Vitis vinifera PIP2 Aquaporin PIP22

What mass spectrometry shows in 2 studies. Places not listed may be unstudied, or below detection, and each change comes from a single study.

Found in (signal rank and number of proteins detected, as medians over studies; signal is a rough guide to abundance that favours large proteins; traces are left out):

- leaf petiole; rank 280 of 3900 (1 study)
- leaf petiole (Vitis vinifera with Grapevine red blotch virus); rank 290 of 4000 (1 study)
- young leaf (Vitis vinifera with Grapevine red blotch virus); rank 280 of 2400 (1 study)
- young leaf; rank 280 of 2400 (1 study)
- leaf (Vitis vinifera with Grapevine red blotch virus); rank 1200 of 3000 (1 study)
- leaf; rank 1600 of 2900 (1 study)

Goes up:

- veraison vs pre-veraison [berry mesocarp of Niagara Rosada grapevine]: 4.7-fold (n=3)
- post-veraison vs pre-veraison [berry mesocarp of Niagara Rosada grapevine]: 6-fold (n=3)